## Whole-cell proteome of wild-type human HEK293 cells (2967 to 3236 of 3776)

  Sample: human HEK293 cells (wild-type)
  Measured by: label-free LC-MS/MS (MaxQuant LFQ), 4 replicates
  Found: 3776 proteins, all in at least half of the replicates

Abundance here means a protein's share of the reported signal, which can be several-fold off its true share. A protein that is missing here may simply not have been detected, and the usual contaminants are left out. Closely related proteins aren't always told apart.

| gene | protein id | protein | amount (ppm) | found in |
| --- | --- | --- | --- | --- |
| KLC4 | Q9NSK0 | Kinesin light chain 4 | 13 | 4/4 |
| PDPR | Q8NCN5 | Pyruvate dehydrogenase phosphatase regulatory subunit, mitochondrial | 13 | 4/4 |
| IRF2BPL | Q9H1B7 | Probable E3 ubiquitin-protein ligase IRF2BPL | 13 | 3/4 |
| TRIP11 | Q15643 | Thyroid receptor-interacting protein 11 | 13 | 3/4 |
| GOLGA2 | Q08379 | Golgin subfamily A member 2 | 13 | 4/4 |
| TBC1D24 | Q9ULP9 | TBC1 domain family member 24 | 13 | 4/4 |
| YEATS4 | O95619 | YEATS domain-containing protein 4 | 13 | 4/4 |
| BDH2 | Q9BUT1 | Dehydrogenase/reductase SDR family member 6 | 13 | 4/4 |
| DAD1 | P61803 | Dolichyl-diphosphooligosaccharide--protein glycosyltransferase subunit DAD1 | 13 | 4/4 |
| DMAP1 | Q9NPF5 | DNA methyltransferase 1-associated protein 1 | 13 | 3/4 |
| UBAC2 | Q8NBM4 | Ubiquitin-associated domain-containing protein 2 | 13 | 4/4 |
| TSC2 | P49815 | Tuberin | 13 | 4/4 |
| MED15 | Q96RN5 | Mediator of RNA polymerase II transcription subunit 15 | 13 | 4/4 |
| PAK1IP1 | Q9NWT1 | p21-activated protein kinase-interacting protein 1 | 13 | 4/4 |
| MRPL54 | Q6P161 | Large ribosomal subunit protein mL54 | 13 | 3/4 |
| FRYL | O94915 | Protein furry homolog-like | 13 | 3/4 |
| NECAP2 | Q9NVZ3 | Adaptin ear-binding coat-associated protein 2 | 13 | 4/4 |
| HSPA13 | P48723 | Heat shock 70 kDa protein 13 | 13 | 4/4 |
| SNX4 | O95219 | Sorting nexin-4 | 13 | 4/4 |
| ESYT2 | A0FGR8 | Extended synaptotagmin-2 | 13 | 4/4 |
| NDUFS5 | O43920 | NADH dehydrogenase [ubiquinone] iron-sulfur protein 5 | 13 | 4/4 |
| RADX | Q6NSI4 | RPA-related protein RADX | 13 | 4/4 |
| GALM | Q96C23 | Galactose mutarotase | 13 | 4/4 |
| SRPK2 | P78362 | SRSF protein kinase 2 | 13 | 4/4 |
| TRIM24 | O15164 | Transcription intermediary factor 1-alpha | 13 | 4/4 |
| STXBP3 | O00186 | Syntaxin-binding protein 3 | 13 | 4/4 |
| SELENOF | O60613 | Selenoprotein F | 12 | 4/4 |
| PAK4 | O96013 | Serine/threonine-protein kinase PAK 4 | 12 | 3/4 |
| POLR2D | O15514 | DNA-directed RNA polymerase II subunit RPB4 | 12 | 4/4 |
| MTA3 | Q9BTC8 | Metastasis-associated protein MTA3 | 12 | 4/4 |
| PYCR3 | Q53H96 | Pyrroline-5-carboxylate reductase 3 | 12 | 4/4 |
| SELENOI | Q9C0D9 | Ethanolaminephosphotransferase 1 | 12 | 4/4 |
| HCCS | P53701 | Holocytochrome c-type synthase | 12 | 4/4 |
| CDC34 | P49427 | Ubiquitin-conjugating enzyme E2 R1 | 12 | 4/4 |
| CDC16 | Q13042 | Cell division cycle protein 16 homolog | 12 | 4/4 |
| PCID2 | Q5JVF3 | PCI domain-containing protein 2 | 12 | 4/4 |
| ABLIM1 | O14639 | Actin-binding LIM protein 1 | 12 | 4/4 |
| VMP1 | Q96GC9 | Vacuole membrane protein 1 | 12 | 4/4 |
| LDB1 | Q86U70 | LIM domain-binding protein 1 | 12 | 4/4 |
| SRBD1 | Q8N5C6 | S1 RNA-binding domain-containing protein 1 | 12 | 4/4 |
| PPP4R1 | Q8TF05 | Serine/threonine-protein phosphatase 4 regulatory subunit 1 | 12 | 4/4 |
| ATP6V0A2 | Q9Y487 | V-type proton ATPase 116 kDa subunit a 2 | 12 | 4/4 |
| SLX9 | Q9NSI2 | Ribosome biogenesis protein SLX9 homolog | 12 | 4/4 |
| FAM20B | O75063 | Glycosaminoglycan xylosylkinase | 12 | 4/4 |
| RNF214 | Q8ND24 | RING finger protein 214 | 12 | 4/4 |
| PAPSS2 | O95340 | Bifunctional 3'-phosphoadenosine 5'-phosphosulfate synthase 2 | 12 | 4/4 |
| DPH2 | Q9BQC3 | 2-(3-amino-3-carboxypropyl)histidine synthase subunit 2 | 12 | 4/4 |
| NDUFB5 | O43674 | NADH dehydrogenase [ubiquinone] 1 beta subcomplex subunit 5, mitochondrial | 12 | 4/4 |
| PDCD2 | Q16342 | Programmed cell death protein 2 | 12 | 4/4 |
| NUDT16 | Q96DE0 | U8 snoRNA-decapping enzyme | 12 | 4/4 |
| LANCL2 | Q9NS86 | LanC-like protein 2 | 12 | 4/4 |
| CNOT11 | Q9UKZ1 | CCR4-NOT transcription complex subunit 11 | 12 | 4/4 |
| UBE3A | Q05086 | Ubiquitin-protein ligase E3A | 12 | 4/4 |
| STAU2 | Q9NUL3 | Double-stranded RNA-binding protein Staufen homolog 2 | 12 | 4/4 |
| MPP1 | Q00013 | 55 kDa erythrocyte membrane protein | 12 | 3/4 |
| GAMT | Q14353 | Guanidinoacetate N-methyltransferase | 12 | 4/4 |
| TOMM6 | Q96B49 | Mitochondrial import receptor subunit TOM6 homolog | 12 | 4/4 |
| NES | P48681 | Nestin | 12 | 4/4 |
| TOE1 | Q96GM8 | Target of EGR1 protein 1 | 12 | 4/4 |
| TIMM17B | O60830 | Mitochondrial import inner membrane translocase subunit Tim17-B | 12 | 4/4 |
| TARS2 | Q9BW92 | Threonine--tRNA ligase, mitochondrial | 12 | 4/4 |
| SCAF11 | Q99590 | Protein SCAF11 | 12 | 4/4 |
| TMEM167A | Q8TBQ9 | Protein kish-A | 12 | 4/4 |
| OCRL | Q01968 | Inositol polyphosphate 5-phosphatase OCRL | 12 | 4/4 |
| ATP6AP2 | O75787 | Renin receptor | 12 | 3/4 |
| GSN | P06396 | Gelsolin | 12 | 4/4 |
| COX7A2L | O14548 | Cytochrome c oxidase subunit 7A2-like, mitochondrial | 12 | 4/4 |
| MKLN1 | Q9UL63 | Muskelin | 12 | 4/4 |
| MRPL27 | Q9P0M9 | Large ribosomal subunit protein bL27m | 12 | 4/4 |
| TONSL | Q96HA7 | Tonsoku-like protein | 12 | 4/4 |
| DCAF1 | Q9Y4B6 | DDB1- and CUL4-associated factor 1 | 12 | 4/4 |
| MICALL1 | Q8N3F8 | MICAL-like protein 1 | 12 | 4/4 |
| LEO1 | Q8WVC0 | RNA polymerase-associated protein LEO1 | 12 | 4/4 |
| RAP2B | P61225 | Ras-related protein Rap-2b | 12 | 4/4 |
| PAXX | Q9BUH6 | Protein PAXX | 12 | 4/4 |
| PPP2R5E | Q16537 | Serine/threonine-protein phosphatase 2A 56 kDa regulatory subunit epsilon isoform | 12 | 4/4 |
| TMEM126A | Q9H061 | Transmembrane protein 126A | 12 | 4/4 |
| SPOUT1 | Q5T280 | 28S rRNA (uridine-N(3))-methyltransferase | 12 | 4/4 |
| USP19 | O94966 | Ubiquitin carboxyl-terminal hydrolase 19 | 12 | 4/4 |
| NAA40 | Q86UY6 | N-alpha-acetyltransferase 40 | 12 | 3/4 |
| JUN | P05412 | Transcription factor Jun | 12 | 3/4 |
| MRFAP1/MRFAP1L1 | Q9Y605 | MORF4 family-associated protein 1 | 12 | 4/4 |
| HMG20A | Q9NP66 | High mobility group protein 20A | 12 | 3/4 |
| VARS2 | Q5ST30 | Valine--tRNA ligase, mitochondrial | 12 | 4/4 |
| LTN1 | O94822 | E3 ubiquitin-protein ligase listerin | 12 | 3/4 |
| INTS14 | Q96SY0 | Integrator complex subunit 14 | 12 | 4/4 |
| PCLAF | Q15004 | PCNA-associated factor | 11 | 4/4 |
| ZFPL1 | O95159 | Zinc finger protein-like 1 | 11 | 4/4 |
| CNOT10 | Q9H9A5 | CCR4-NOT transcription complex subunit 10 | 11 | 4/4 |
| FDFT1 | P37268 | Squalene synthase | 11 | 4/4 |
| ARFIP2 | P53365 | Arfaptin-2 | 11 | 4/4 |
| SCAF8 | Q9UPN6 | SR-related and CTD-associated factor 8 | 11 | 3/4 |
| TRIM26 | Q12899 | Tripartite motif-containing protein 26 | 11 | 4/4 |
| SGTB | Q96EQ0 | Small glutamine-rich tetratricopeptide repeat-containing protein beta | 11 | 4/4 |
| GSPT2 | Q8IYD1 | Eukaryotic peptide chain release factor GTP-binding subunit ERF3B | 11 | 4/4 |
| MFN2 | O95140 | Mitofusin-2 | 11 | 4/4 |
| CEP55 | Q53EZ4 | Centrosomal protein of 55 kDa | 11 | 4/4 |
| TLE1/TLE4 | Q04724 | Transducin-like enhancer protein 1 | 11 | 4/4 |
| RAP2C | Q9Y3L5 | Ras-related protein Rap-2c | 11 | 4/4 |
| RGS10 | O43665 | Regulator of G-protein signaling 10 | 11 | 4/4 |
| SNTB2 | Q13425 | Beta-2-syntrophin | 11 | 3/4 |
| INTS13 | Q9NVM9 | Integrator complex subunit 13 | 11 | 4/4 |
| NUDCD3 | Q8IVD9 | NudC domain-containing protein 3 | 11 | 4/4 |
| MAU2 | Q9Y6X3 | MAU2 chromatid cohesion factor homolog | 11 | 4/4 |
| URB1 | O60287 | Nucleolar pre-ribosomal-associated protein 1 | 11 | 4/4 |
| SDAD1 | Q9NVU7 | Protein SDA1 homolog | 11 | 4/4 |
| ELP3 | Q9H9T3 | Elongator complex protein 3 | 11 | 4/4 |
| GAA | P10253 | Lysosomal alpha-glucosidase | 11 | 4/4 |
| PHAX | Q9H814 | Phosphorylated adapter RNA export protein | 11 | 3/4 |
| ATL3 | Q6DD88 | Atlastin-3 | 11 | 4/4 |
| ZNF346 | Q9UL40 | Zinc finger protein 346 | 11 | 4/4 |
| MCM3AP | O60318 | Germinal-center associated nuclear protein | 11 | 4/4 |
| NOL12 | Q9UGY1 | Nucleolar protein 12 | 11 | 4/4 |
| NUDT1 | P36639 | Oxidized purine nucleoside triphosphate hydrolase | 11 | 4/4 |
| TEX264 | Q9Y6I9 | Testis-expressed protein 264 | 11 | 4/4 |
| MAP2 | P11137 | Microtubule-associated protein 2 | 11 | 4/4 |
| MEAK7 | Q6P9B6 | MTOR-associated protein MEAK7 | 11 | 4/4 |
| GFM2 | Q969S9 | Ribosome-releasing factor 2, mitochondrial | 11 | 3/4 |
| CDC23 | Q9UJX2 | Cell division cycle protein 23 homolog | 11 | 4/4 |
| HLA-B | P01889 | HLA class I histocompatibility antigen, B alpha chain | 11 | 4/4 |
| ZNF787 | Q6DD87 | Zinc finger protein 787 | 11 | 4/4 |
| STAMBP | O95630 | STAM-binding protein | 11 | 4/4 |
| FBXO7 | Q9Y3I1 | F-box only protein 7 | 11 | 4/4 |
| VAMP7 | P51809 | Vesicle-associated membrane protein 7 | 11 | 3/4 |
| CPT1A | P50416 | Carnitine O-palmitoyltransferase 1, liver isoform | 11 | 4/4 |
| NHERF2 | Q15599 | Na(+)/H(+) exchange regulatory cofactor NHE-RF2 | 11 | 4/4 |
| BROX | Q5VW32 | BRO1 domain-containing protein BROX | 11 | 4/4 |
| DYNC2H1 | Q8NCM8 | Cytoplasmic dynein 2 heavy chain 1 | 11 | 4/4 |
| EZH2 | Q15910 | Histone-lysine N-methyltransferase EZH2 | 11 | 4/4 |
| BRD1 | O95696 | Bromodomain-containing protein 1 | 11 | 4/4 |
| PDCL | Q13371 | Phosducin-like protein | 11 | 4/4 |
| SLC30A9 | Q6PML9 | Proton-coupled zinc antiporter SLC30A9, mitochondrial | 11 | 3/4 |
| MAN1A2 | O60476 | Mannosyl-oligosaccharide 1,2-alpha-mannosidase IB | 11 | 4/4 |
| POLRMT | O00411 | DNA-directed RNA polymerase, mitochondrial | 11 | 4/4 |
| CTTNBP2NL | Q9P2B4 | CTTNBP2 N-terminal-like protein | 11 | 4/4 |
| CXXC1 | Q9P0U4 | CXXC-type zinc finger protein 1 | 11 | 3/4 |
| RRAGA/RRAGB | Q7L523 | Ras-related GTP-binding protein A | 11 | 4/4 |
| UBE2Q1 | Q7Z7E8 | Ubiquitin-conjugating enzyme E2 Q1 | 11 | 4/4 |
| NUSAP1 | Q9BXS6 | Nucleolar and spindle-associated protein 1 | 11 | 4/4 |
| TRAPPC5 | Q8IUR0 | Trafficking protein particle complex subunit 5 | 11 | 4/4 |
| HDHD3 | Q9BSH5 | Haloacid dehalogenase-like hydrolase domain-containing protein 3 | 11 | 3/4 |
| BIRC6 | Q9NR09 | Dual E2 ubiquitin-conjugating enzyme/E3 ubiquitin-protein ligase BIRC6 | 11 | 4/4 |
| TIMM9 | Q9Y5J7 | Mitochondrial import inner membrane translocase subunit Tim9 | 11 | 4/4 |
| PPP4R2 | Q9NY27 | Serine/threonine-protein phosphatase 4 regulatory subunit 2 | 11 | 4/4 |
| FAM169A | Q9Y6X4 | Soluble lamin-associated protein of 75 kDa | 11 | 4/4 |
| XRCC4 | Q13426 | DNA repair protein XRCC4 | 11 | 4/4 |
| PHF14 | O94880 | PHD finger protein 14 | 11 | 4/4 |
| GADD45GIP1 | Q8TAE8 | Large ribosomal subunit protein mL64 | 11 | 4/4 |
| PRRC2B | Q5JSZ5 | Protein PRRC2B | 11 | 4/4 |
| AARSD1 | Q9BTE6 | Alanyl-tRNA editing protein Aarsd1 | 11 | 3/4 |
| BABAM1 | Q9NWV8 | BRISC and BRCA1-A complex member 1 | 11 | 4/4 |
| ISCU | Q9H1K1 | Iron-sulfur cluster assembly enzyme ISCU | 11 | 4/4 |
| ZMYND8 | Q9ULU4 | MYND-type zinc finger-containing chromatin reader ZMYND8 | 11 | 4/4 |
| MNAT1 | P51948 | CDK-activating kinase assembly factor MAT1 | 11 | 3/4 |
| FADS2 | O95864 | Acyl-CoA 6-desaturase | 11 | 4/4 |
| RAB31 | Q13636 | Ras-related protein Rab-31 | 11 | 3/4 |
| RBM7 | Q9Y580 | RNA-binding protein 7 | 11 | 3/4 |
| GNPAT | O15228 | Dihydroxyacetone phosphate acyltransferase | 11 | 4/4 |
| ZFP91 | Q96JP5 | E3 ubiquitin-protein ligase ZFP91 | 11 | 4/4 |
| MEMO1 | Q9Y316 | Protein MEMO1 | 11 | 3/4 |
| SLC25A17 | O43808 | Peroxisomal membrane protein PMP34 | 11 | 3/4 |
| MOB4 | Q9Y3A3 | MOB-like protein phocein | 10 | 4/4 |
| KIF23 | Q02241 | Kinesin-like protein KIF23 | 10 | 4/4 |
| MED4 | Q9NPJ6 | Mediator of RNA polymerase II transcription subunit 4 | 10 | 4/4 |
| ATG7 | O95352 | Ubiquitin-like modifier-activating enzyme ATG7 | 10 | 4/4 |
| GRIPAP1 | Q4V328 | GRIP1-associated protein 1 | 10 | 4/4 |
| TSPAN3 | O60637 | Tetraspanin-3 | 10 | 2/4 |
| POGLUT1 | Q8NBL1 | Protein O-glucosyltransferase 1 | 10 | 4/4 |
| STAT3 | P40763 | Signal transducer and activator of transcription 3 | 10 | 4/4 |
| NECTIN2 | Q92692 | Nectin-2 | 10 | 3/4 |
| PANK4 | Q9NVE7 | 4'-phosphopantetheine phosphatase | 10 | 4/4 |
| RBM4B | Q9BQ04 | RNA-binding protein 4B | 10 | 4/4 |
| CUL4A | Q13619 | Cullin-4A | 10 | 4/4 |
| NT5DC3 | Q86UY8 | 5'-nucleotidase domain-containing protein 3 | 10 | 4/4 |
| MMTAG2 | Q9BU76 | Multiple myeloma tumor-associated protein 2 | 10 | 4/4 |
| ACTR5 | Q9H9F9 | Actin-related protein 5 | 10 | 4/4 |
| ABHD12 | Q8N2K0 | Lysophosphatidylserine lipase ABHD12 | 10 | 4/4 |
| POLR3C | Q9BUI4 | DNA-directed RNA polymerase III subunit RPC3 | 10 | 3/4 |
| GFUS | Q13630 | GDP-L-fucose synthase | 10 | 4/4 |
| TMEM214 | Q6NUQ4 | Transmembrane protein 214 | 10 | 4/4 |
| COX20 | Q5RI15 | Cytochrome c oxidase assembly protein COX20, mitochondrial | 10 | 3/4 |
| PLBD2 | Q8NHP8 | Putative phospholipase B-like 2 | 10 | 4/4 |
| SACS | Q9NZJ4 | Sacsin | 10 | 4/4 |
| HIP1R | O75146 | Huntingtin-interacting protein 1-related protein | 10 | 4/4 |
| RER1 | O15258 | Protein RER1 | 10 | 4/4 |
| LRRC8E | Q6NSJ5 | Volume-regulated anion channel subunit LRRC8E | 10 | 4/4 |
| PPIP5K1/PPIP5K2 | Q6PFW1 | Inositol hexakisphosphate and diphosphoinositol-pentakisphosphate kinase 1 | 10 | 3/4 |
| SMAP2 | Q8WU79 | Stromal membrane-associated protein 2 | 10 | 4/4 |
| CPPED1 | Q9BRF8 | Serine/threonine-protein phosphatase CPPED1 | 10 | 3/4 |
| L3HYPDH | Q96EM0 | Trans-3-hydroxy-L-proline dehydratase | 10 | 4/4 |
| MFN1 | Q8IWA4 | Mitofusin-1 | 10 | 4/4 |
| TRNT1 | Q96Q11 | CCA tRNA nucleotidyltransferase 1, mitochondrial | 10 | 4/4 |
| MAGED1 | Q9Y5V3 | Melanoma-associated antigen D1 | 10 | 4/4 |
| CCDC51 | Q96ER9 | Mitochondrial potassium channel | 10 | 4/4 |
| RMDN1 | Q96DB5 | Regulator of microtubule dynamics protein 1 | 10 | 4/4 |
| MTPAP | Q9NVV4 | Poly(A) RNA polymerase, mitochondrial | 10 | 4/4 |
| VTI1B | Q9UEU0 | Vesicle transport through interaction with t-SNAREs homolog 1B | 9.9 | 4/4 |
| GMPR2 | Q9P2T1 | GMP reductase 2 | 9.9 | 4/4 |
| BCL7A/BCL7B | Q4VC05 | B-cell CLL/lymphoma 7 protein family member A | 9.9 | 4/4 |
| MBOAT7 | Q96N66 | Membrane-bound acylglycerophosphatidylinositol O-acyltransferase MBOAT7 | 9.9 | 4/4 |
| ZBTB10 | Q96DT7 | Zinc finger and BTB domain-containing protein 10 | 9.9 | 4/4 |
| PLS1 | Q14651 | Plastin-1 | 9.9 | 3/4 |
| MYO18A | Q92614 | Unconventional myosin-XVIIIa | 9.8 | 4/4 |
| PARP2 | Q9UGN5 | Poly [ADP-ribose] polymerase 2 | 9.8 | 4/4 |
| MOCS2 | O96033 | Molybdopterin synthase sulfur carrier subunit | 9.8 | 4/4 |
| MSI1 | O43347 | RNA-binding protein Musashi homolog 1 | 9.7 | 4/4 |
| HECTD3 | Q5T447 | E3 ubiquitin-protein ligase HECTD3 | 9.7 | 4/4 |
| PATL1 | Q86TB9 | Protein PAT1 homolog 1 | 9.7 | 4/4 |
| L1RE1 | Q9UN81 | LINE-1 retrotransposable element ORF1 protein | 9.7 | 4/4 |
| LARP7 | Q4G0J3 | La-related protein 7 | 9.7 | 4/4 |
| GCA | P28676 | Grancalcin | 9.7 | 4/4 |
| MALT1 | Q9UDY8 | Mucosa-associated lymphoid tissue lymphoma translocation protein 1 | 9.7 | 4/4 |
| USP11 | P51784 | Ubiquitin carboxyl-terminal hydrolase 11 | 9.7 | 3/4 |
| MRPL58 | Q14197 | Large ribosomal subunit protein mL62 | 9.6 | 4/4 |
| RAB4A | P20338 | Ras-related protein Rab-4A | 9.6 | 4/4 |
| ITPRIP | Q8IWB1 | Inositol 1,4,5-trisphosphate receptor-interacting protein | 9.6 | 3/4 |
| UPF2 | Q9HAU5 | Regulator of nonsense transcripts 2 | 9.6 | 4/4 |
| GEMIN7 | Q9H840 | Gem-associated protein 7 | 9.6 | 3/4 |
| ASAH1 | Q13510 | Acid ceramidase | 9.6 | 3/4 |
| LIN28B | Q6ZN17 | Protein lin-28 homolog B | 9.6 | 4/4 |
| RELCH | Q9P260 | RAB11-binding protein RELCH | 9.5 | 4/4 |
| NKIRAS2 | Q9NYR9 | NF-kappa-B inhibitor-interacting Ras-like protein 2 | 9.5 | 4/4 |
| LNPK | Q9C0E8 | Endoplasmic reticulum junction formation protein lunapark | 9.5 | 4/4 |
| SMAD4 | Q13485 | Mothers against decapentaplegic homolog 4 | 9.5 | 4/4 |
| TERF2IP | Q9NYB0 | Telomeric repeat-binding factor 2-interacting protein 1 | 9.5 | 3/4 |
| YIPF4 | Q9BSR8 | Protein YIPF4 | 9.5 | 4/4 |
| ZZEF1 | O43149 | Zinc finger ZZ-type and EF-hand domain-containing protein 1 | 9.4 | 4/4 |
| ASH2L | Q9UBL3 | Set1/Ash2 histone methyltransferase complex subunit ASH2 | 9.4 | 4/4 |
| GLE1 | Q53GS7 | mRNA export factor GLE1 | 9.4 | 4/4 |
| COMMD1 | Q8N668 | COMM domain-containing protein 1 | 9.4 | 2/4 |
| PPP1R14C | Q8TAE6 | Protein phosphatase 1 regulatory subunit 14C | 9.4 | 4/4 |
| DDX55 | Q8NHQ9 | ATP-dependent RNA helicase DDX55 | 9.3 | 3/4 |
| CHMP3 | Q9Y3E7 | Charged multivesicular body protein 3 | 9.3 | 4/4 |
| EPHA2 | P29317 | Ephrin type-A receptor 2 | 9.3 | 4/4 |
| C5orf24 | Q7Z6I8 | UPF0461 protein C5orf24 | 9.3 | 4/4 |
| MARK2 | Q7KZI7 | Serine/threonine-protein kinase MARK2 | 9.3 | 4/4 |
| LPP | Q93052 | Lipoma-preferred partner | 9.3 | 4/4 |
| IRGQ | Q8WZA9 | Immunity-related GTPase family Q protein | 9.3 | 4/4 |
| AKT2 | P31751 | RAC-beta serine/threonine-protein kinase | 9.3 | 4/4 |
| CAMSAP3 | Q9P1Y5 | Calmodulin-regulated spectrin-associated protein 3 | 9.3 | 4/4 |
| BID | P55957 | BH3-interacting domain death agonist | 9.3 | 4/4 |
| ISY1 | Q9ULR0 | Pre-mRNA-splicing factor ISY1 homolog | 9.3 | 4/4 |
| CA2 | P00918 | Carbonic anhydrase 2 | 9.3 | 4/4 |
| CELF2 | O95319 | CUGBP Elav-like family member 2 | 9.3 | 4/4 |
| DDX28 | Q9NUL7 | Probable ATP-dependent RNA helicase DDX28 | 9.3 | 4/4 |
| VKORC1L1 | Q8N0U8 | Vitamin K epoxide reductase complex subunit 1-like protein 1 | 9.2 | 4/4 |
| NDE1/NDEL1 | Q9NXR1 | Nuclear distribution protein nudE homolog 1 | 9.2 | 3/4 |
| PTPMT1 | Q8WUK0 | Phosphatidylglycerophosphatase and protein-tyrosine phosphatase 1 | 9.2 | 4/4 |
| DTD1 | Q8TEA8 | D-aminoacyl-tRNA deacylase 1 | 9.2 | 4/4 |
| ERCC2 | P18074 | General transcription and DNA repair factor IIH helicase subunit XPD | 9.2 | 4/4 |
| AURKA | O14965 | Aurora kinase A | 9.2 | 4/4 |
| GOSR2 | O14653 | Golgi SNAP receptor complex member 2 | 9.1 | 4/4 |
| NDUFB6 | O95139 | NADH dehydrogenase [ubiquinone] 1 beta subcomplex subunit 6 | 9.1 | 4/4 |
| GET4 | Q7L5D6 | Golgi to ER traffic protein 4 homolog | 9.1 | 4/4 |
| KNOP1 | Q1ED39 | Lysine-rich nucleolar protein 1 | 9.1 | 4/4 |
| TIMMDC1 | Q9NPL8 | Complex I assembly factor TIMMDC1, mitochondrial | 9.1 | 4/4 |
| METTL13 | Q8N6R0 | eEF1A lysine and N-terminal methyltransferase | 9.1 | 4/4 |
| ABCC4 | O15439 | ATP-binding cassette sub-family C member 4 | 9.1 | 4/4 |
| WASF2 | Q9Y6W5 | Actin-binding protein WASF2 | 9.1 | 3/4 |
| WAC | Q9BTA9 | WW domain-containing adapter protein with coiled-coil | 9 | 4/4 |
| HLA-C | P10321 | HLA class I histocompatibility antigen, C alpha chain | 9 | 4/4 |
| CWC22 | Q9HCG8 | Pre-mRNA-splicing factor CWC22 homolog | 9 | 4/4 |
| VWA8 | A3KMH1 | von Willebrand factor A domain-containing protein 8 | 9 | 4/4 |
| IVNS1ABP | Q9Y6Y0 | Influenza virus NS1A-binding protein | 9 | 4/4 |
| FCF1 | Q9Y324 | rRNA-processing protein FCF1 homolog | 9 | 4/4 |
| KIF20A | O95235 | Kinesin-like protein KIF20A | 9 | 4/4 |
| CCDC88A | Q3V6T2 | Girdin | 8.9 | 4/4 |
| RBM15B | Q8NDT2 | Putative RNA-binding protein 15B | 8.9 | 3/4 |
| BLVRB | P30043 | Flavin reductase (NADPH) | 8.9 | 4/4 |
| VAC14 | Q08AM6 | Protein VAC14 homolog | 8.9 | 3/4 |